## PA14_33900 (Putative aldehyde dehydrogenase) in Pseudomonas aeruginosa [A0A0H2ZA56]

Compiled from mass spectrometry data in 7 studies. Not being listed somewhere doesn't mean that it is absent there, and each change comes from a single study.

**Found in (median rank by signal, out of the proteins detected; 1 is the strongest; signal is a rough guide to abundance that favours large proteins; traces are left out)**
• pellicle biofilm — no. 180 of 1800 (1 study)
• cultured cells — no. 870 of 2600 (6 studies, 280 to 1300)

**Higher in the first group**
• 10 µM calprotectin vs untreated [Pseudomonas aeruginosa PA14 cells grown in metal-replete chemically defined medium]: 1.6-fold (n=5)

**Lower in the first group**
• nutrient-replete growth vs 48 h nitrogen starvation [Pseudomonas aeruginosa UCBPP-PA14 cells in MOPS minimal medium]: 4-fold (n=4)